Title: Triticum aestivum GSP-1 Grain Softness Protein (Gsp1A) [Q5BHT9]

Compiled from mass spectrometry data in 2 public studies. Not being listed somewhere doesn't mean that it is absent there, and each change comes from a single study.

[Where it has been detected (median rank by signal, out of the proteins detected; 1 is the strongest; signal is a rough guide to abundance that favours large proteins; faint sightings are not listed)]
sourdough (microbial community with Triticum aestivum); #44 of 2500 (1 study)
sourdough bread (microbial community with Triticum aestivum); #51 of 1800 (1 study)
yeast bread (Triticum aestivum with Saccharomyces cerevisiae); #62 of 1400 (1 study)
wheat flour; #84 of 1900 (1 study)

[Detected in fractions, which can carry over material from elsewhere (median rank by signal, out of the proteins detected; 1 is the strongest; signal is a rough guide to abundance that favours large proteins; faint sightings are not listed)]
grain flour, albumin/globulin extract; #40 of 430 (1 study)